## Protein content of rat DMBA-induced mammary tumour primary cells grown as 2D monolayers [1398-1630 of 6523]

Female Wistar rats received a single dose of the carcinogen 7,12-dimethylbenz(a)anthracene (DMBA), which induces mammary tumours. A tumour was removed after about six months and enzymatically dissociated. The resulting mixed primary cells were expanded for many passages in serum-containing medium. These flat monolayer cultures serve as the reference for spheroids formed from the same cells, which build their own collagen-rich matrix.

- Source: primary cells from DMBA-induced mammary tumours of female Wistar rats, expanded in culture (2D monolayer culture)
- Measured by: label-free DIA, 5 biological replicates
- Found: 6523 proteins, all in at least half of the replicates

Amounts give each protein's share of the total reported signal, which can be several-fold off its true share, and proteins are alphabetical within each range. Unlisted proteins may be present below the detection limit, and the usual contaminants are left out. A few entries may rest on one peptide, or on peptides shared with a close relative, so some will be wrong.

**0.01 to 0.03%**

| Symbol | Protein name |
| --- | --- |
| Acaa1b/Acaa1a | 3-ketoacyl-CoA thiolase B, peroxisomal |
| Acaca | Acetyl-CoA carboxylase 1 |
| Aco1 | Cytoplasmic aconitate hydratase |
| Acss2 | propionate--CoA ligase |
| Acyp1 | Acylphosphatase |
| Aimp2 | Aminoacyl tRNA synthase complex-interacting multifunctional protein 2 |
| Ak3 | GTP:AMP phosphotransferase AK3, mitochondrial |
| Aldoc | Fructose-bisphosphate aldolase C |
| Ap2a1 | AP-2 complex subunit alpha |
| Ap3d1 | Adaptor related protein complex 3 subunit delta 1 |
| Arfgap3 | ADP-ribosylation factor GTPase-activating protein 3 |
| Arfgef1 | Brefeldin A-inhibited guanine nucleotide-exchange protein 1 |
| Armc1 | Armadillo repeat-containing protein 1 |
| Arsa | Arylsulfatase A |
| Atl3 | Atlastin-3 |
| Bag6 | Large proline-rich protein BAG6 |
| Blvra | Biliverdin reductase A |
| Brd2 | Bromodomain-containing protein 2 |
| Cask | Peripheral plasma membrane protein CASK |
| Cbr3 | Carbonyl reductase [NADPH] 3 |
| Ccdc47 | PAT complex subunit CCDC47 |
| Cd63 | CD63 antigen |
| Chordc1 | Cysteine and histidine-rich domain-containing protein 1 |
| Ciapin1 | Anamorsin |
| Clptm1 | CLPTM1 regulator of GABA type A receptor forward trafficking |
| Cnih4 | Cornichon family AMPA receptor auxiliary protein 4 |
| Col1a2 | Collagen alpha-2(I) chain |
| Cops3 | COP9 signalosome complex subunit 3 |
| Cops8 | COP9 signalosome complex subunit 8 |
| Cox4i2 | Cytochrome c oxidase subunit 4 isoform 2, mitochondrial |
| Cr1l | Complement component receptor 1-like protein |
| Crtap | Cartilage associated protein-like 1 |
| Cryz | Quinone oxidoreductase |
| Csnk2a1 | Casein kinase II subunit alpha |
| Cul4b | Cullin 4B |
| Cyp20a1 | Cytochrome P450 20A1 |
| Dap | Death-associated protein 1 |
| Ddx6 | DEAD-box helicase 6 |
| Dnaja1 | DnaJ homolog subfamily A member 1 |
| Dnajc11 | DnaJ heat shock protein family (Hsp40) member C11 |
| Dpm3 | Dolichol-phosphate mannosyltransferase subunit 3 |
| Dpy30 | Protein dpy-30 homolog |
| Eif2b5 | Translation initiation factor eIF2B subunit epsilon |
| Eif4g2 | Eukaryotic translation initiation factor 4, gamma 2 |
| ENSRNOG00000067007 | UBC core domain-containing protein |
| Esyt1 | Extended synaptotagmin-1 |
| Fam136a | Protein FAM136A |
| Fermt2 | FERM domain containing kindlin 2 |
| Fkbp7 | peptidylprolyl isomerase |
| Fstl1 | Follistatin-related protein 1 |
| Fuca2 | Plasma alpha-L-fucosidase |
| G3bp2 | G3BP stress granule assembly factor 2 |
| Galns | N-acetylgalactosamine-6-sulfatase |
| Galnt2 | Polypeptide N-acetylgalactosaminyltransferase |
| Gbp7 | Similar to guanylate binding protein family, member 6 |
| Gfpt1 | Glutamine--fructose-6-phosphate aminotransferase [isomerizing] 1 |
| Gnas | Guanine nucleotide-binding protein G(s) subunit alpha isoforms XLas |
| Gosr2 | Golgi SNAP receptor complex member 2 |
| Grb10 | Growth factor receptor-bound protein 10 |
| Grem1 | Gremlin-1 |
| Hgh1 | Protein HGH1 homolog |
| Hint2 | Histidine triad nucleotide binding protein 2 |
| Hmgcl | Hydroxymethylglutaryl-CoA lyase, mitochondrial |
| Hnrnpl | Heterogeneous nuclear ribonucleoprotein L |
| Iars2 | isoleucine--tRNA ligase |
| Ier3ip1 | Immediate early response 3-interacting protein 1 |
| Ifitm2 | Interferon induced transmembrane protein 2 |
| Irf2bp2 | Interferon regulatory factor 2 binding protein 2 |
| Itgb5 | Integrin beta |
| Klc4/Klc1 | Kinesin light chain 4 |
| Lamc1 | Laminin subunit gamma 1 |
| Letm1 | Mitochondrial proton/calcium exchanger protein |
| Lss | Lanosterol synthase |
| Lypla2 | Acyl-protein thioesterase 2 |
| Macf1 | Microtubule-actin cross-linking factor 1 |
| Map1lc3b/Map1lc3a | Microtubule-associated protein 1 light chain 3 beta |
| Me1 | NADP-dependent malic enzyme |
| Mpst | 3-mercaptopyruvate sulfurtransferase |
| Myl9 | Myosin regulatory light polypeptide 9 |
| Ncapg | Non-SMC condensin I complex, subunit G |
| Ndrg2 | Protein NDRG2 |
| Ndufs1 | NADH-ubiquinone oxidoreductase 75 kDa subunit, mitochondrial |
| Nedd1 | NEDD1 gamma-tubulin ring complex targeting factor |
| Nfkb1 | Nuclear factor NF-kappa-B p105 subunit |
| Nit2 | Omega-amidase NIT2 |
| Nmt1 | Glycylpeptide N-tetradecanoyltransferase 1 |
| Nup43 | LOC683983 protein |
| Palld | Palladin |
| Pcyox1 | Prenylcysteine oxidase 1 |
| Pepd | Xaa-Pro dipeptidase |
| Phldb1 | Pleckstrin homology-like domain family B member 1 |
| Pip4p2 | Type 2 phosphatidylinositol 4,5-bisphosphate 4-phosphatase |
| Ppfibp1 | PPFIA binding protein 1 |
| Ppih | Peptidyl-prolyl cis-trans isomerase |
| Ppm1a | Protein phosphatase 1A |
| Ppm1l | Protein phosphatase, Mg2+/Mn2+ dependent, 1L |
| Ppp3r1 | Calcineurin subunit B type 1 |
| Psmf1 | Proteasome inhibitor PI31 subunit |
| Pxn | Paxillin |
| Rab2b | RAB2B, member RAS oncogene family |
| Rbms2 | RNA binding motif, single stranded interacting protein 2 |
| Renbp | N-acylglucosamine 2-epimerase |
| Rfc3 | Replication factor C subunit 3 |
| Sae1 | SUMO-activating enzyme subunit 1 |
| Sbds | Ribosome maturation protein SBDS |
| Scp2 | Sterol carrier protein 2 |
| Sec63 | SEC63 homolog, protein translocation regulator |
| Septin8 | Septin-8 |
| Sf3b3 | Splicing factor 3b, subunit 3 |
| Sirpa | Tyrosine-protein phosphatase non-receptor type substrate 1 |
| Snx6 | Sorting nexin |
| Spcs1 | Signal peptidase complex subunit 1 |
| Srp54 | Signal recognition particle subunit SRP54 |
| Srp72 | Signal recognition particle subunit SRP72 |
| Srprb | Signal recognition particle receptor subunit beta |
| Srsf5 | Serine/arginine-rich splicing factor 5 |
| Stoml2 | Stomatin-like protein 2, mitochondrial |
| Stub1 | E3 ubiquitin-protein ligase CHIP |
| Sumf2 | Sulfatase modifying factor 2 |
| Sumo1 | Small ubiquitin-related modifier 1 |
| Thbs1 | Thrombospondin 1 |
| Timm8b | Mitochondrial import inner membrane translocase subunit Tim8 B |
| Tkfc | Triokinase/FMN cyclase |
| Tmem120a | Transmembrane protein 120A |
| Tmem33 | Transmembrane protein 33 |
| Tom1 | Target of myb1 membrane trafficking protein |
| Tomm34 | Mitochondrial import receptor subunit TOM34 |
| Tomm70 | Mitochondrial import receptor subunit TOM70 |
| Tspan6 | Tetraspanin |
| Ube2m | Ubiquitin-conjugating enzyme E2M |
| Ufd1 | Ubiquitin recognition factor in ER-associated degradation protein 1 |
| Uqcrh | Cytochrome b-c1 complex subunit 6, mitochondrial |
| Vcan | Versican core protein |
| Vps26a | Vacuolar protein sorting-associated protein 26A |
| Vps4b | vesicle-fusing ATPase |
| Yipf4 | Protein YIPF4 |
| Ythdf1 | YTH domain-containing family protein |
| Zpr1 | ZPR1 zinc finger |

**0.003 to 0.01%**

| Gene | Protein name |
| --- | --- |
| Acadvl | Very long-chain specific acyl-CoA dehydrogenase, mitochondrial |
| Acap2 | Arf-GAP with coiled-coil, ANK repeat and PH domain-containing protein 2 |
| Adsl | Adenylosuccinate lyase |
| Aifm1 | Apoptosis-inducing factor 1, mitochondrial |
| Apeh | Acylamino-acid-releasing enzyme |
| Aqp1 | Aquaporin-1 |
| Arfgap2 | ADP-ribosylation factor GTPase-activating protein 2 |
| Arfip1 | Arfaptin-1 |
| Bcap29 | B-cell receptor-associated protein |
| Bid | BH3-interacting domain death agonist |
| Ccdc50 | Coiled-coil domain-containing protein 50 |
| Cdk1 | Cyclin-dependent kinase 1 |
| Celf1 | CUGBP Elav-like family member 1 |
| Champ1 | Chromosome alignment maintaining phosphoprotein 1 |
| Chkb | Choline/ethanolamine kinase |
| Cirbp | Cold-inducible RNA-binding protein |
| Cmpk2 | Cytidine/uridine monophosphate kinase 2 |
| Cnpy3 | Canopy FGF signaling regulator 3 |
| Cops7a | COP9 signalosome subunit 7A |
| Cyrib | CYFIP related Rac1 interactor B |
| Dcaf8 | DDB1- and CUL4-associated factor 8 |
| Ddah2 | Putative hydrolase DDAH2 |
| Dhx15 | RNA helicase |
| Dynlt3 | Dynein light chain Tctex-type 3 |
| Ecpas | Ecm29 proteasome adaptor and scaffold |
| Eif1 | Eukaryotic translation initiation factor 1 |
| Eif4ebp2 | Eukaryotic translation initiation factor 4E binding protein 2 |
| Emc1 | ER membrane protein complex subunit 1 |
| Eml2 | Echinoderm microtubule-associated protein-like 2 |
| Eml5 | Echinoderm microtubule-associated protein-like 5 |
| ENSRNOG00000069260 | Cytosol aminopeptidase domain-containing protein |
| Extl3 | Exostosin-like glycosyltransferase 3 |
| Faf2 | FAS-associated factor 2 |
| Farsa | Phenylalanine--tRNA ligase alpha subunit |
| Fhl2 | Four and a half LIM domains protein 2 |
| Gclm | Glutamate--cysteine ligase regulatory subunit |
| Get4 | Guided entry of tail-anchored proteins factor 4 |
| Gmps | GMP synthase [glutamine-hydrolyzing] |
| Gnao1 | Guanine nucleotide-binding protein G(o) subunit alpha |
| H3-3b | Histone H3.3 |
| Hbs1l | HBS1-like protein |
| Hdac1 | Histone deacetylase 1 |
| Hdac6 | Histone deacetylase 6 |
| Hgs | Hepatocyte growth factor-regulated tyrosine kinase substrate |
| Hs1bp3 | HCLS1 binding protein 3 |
| Ilk | Scaffold protein ILK |
| Irak3 | Interleukin-1 receptor-associated kinase 3 |
| Jpt2 | Jupiter microtubule associated homolog 2 |
| Kpna3 | Importin subunit alpha |
| Kpna4 | Karyopherin subunit alpha 4 |
| Lars1 | leucine--tRNA ligase |
| Lima1 | LIM domain and actin-binding protein 1 |
| Map7d1 | MAP7 domain-containing protein 1 |
| Mcm2 | DNA replication licensing factor MCM2 |
| Mob4 | MOB-like protein phocein |
| Naa15 | N(alpha)-acetyltransferase 15, NatA auxiliary subunit |
| Naa35 | N-alpha-acetyltransferase 35, NatC auxiliary subunit |
| Ndufb4 | NADH dehydrogenase [ubiquinone] 1 beta subcomplex subunit 4 |
| Nol3 | Nucleolar protein 3 |
| Pcid2 | PCI domain-containing protein 2 |
| Pdgfrb | Platelet-derived growth factor receptor beta |
| Pdia5 | Protein disulfide-isomerase A5 |
| Plcg1 | 1-phosphatidylinositol 4,5-bisphosphate phosphodiesterase gamma-1 |
| Plod1 | Procollagen-lysine,2-oxoglutarate 5-dioxygenase 1 |
| Plpp1 | Phospholipid phosphatase 1 |
| Ppp1r12a | Protein phosphatase 1 regulatory subunit 12A |
| Prkar2a | cAMP-dependent protein kinase type II-alpha regulatory subunit |
| Prrc2c | Proline-rich coiled-coil 2C |
| Ptgs2 | Prostaglandin G/H synthase 2 |
| Puf60 | Poly(U)-binding-splicing factor PUF60 |
| Pym1 | PYM homolog 1, exon junction complex associated factor |
| Rab31 | Ras-related protein Rab-31 |
| Rab3d | GTP-binding protein Rab-3D |
| Rabggtb | Geranylgeranyl transferase type-2 subunit beta |
| Rbpj | Recombination signal binding protein for immunoglobulin kappa J region |
| Scrn1 | Secernin-1 |
| Sec24c | SEC24 homolog C, COPII coat complex component |
| Sfxn3 | Sideroflexin-3 |
| Slc3a2 | Amino acid transporter heavy chain SLC3A2 |
| Snrnp200 | U5 small nuclear ribonucleoprotein 200 kDa helicase |
| Snrpd1 | Small nuclear ribonucleoprotein Sm D1 |
| Stat2 | Signal transducer and activator of transcription |
| Stat3 | Signal transducer and activator of transcription 3 |
| Tbc1d2b | TBC1 domain family, member 2B |
| Tbce | Tubulin-specific chaperone E |
| Tmem104 | Transmembrane protein 104 |
| Tmem168 | Transmembrane protein 168 |
| Tmem87a | Transmembrane protein 87A |
| Tnpo1 | Transportin 1 |
| Trappc11 | Trafficking protein particle complex subunit 11 |
| Trappc2b | Trafficking protein particle complex subunit 2B |
| Urod | Uroporphyrinogen decarboxylase |
| Vdac3 | Non-selective voltage-gated ion channel VDAC3 |
| Vps26b | VPS26 retromer complex component B |
| Yipf5 | Protein YIPF5 |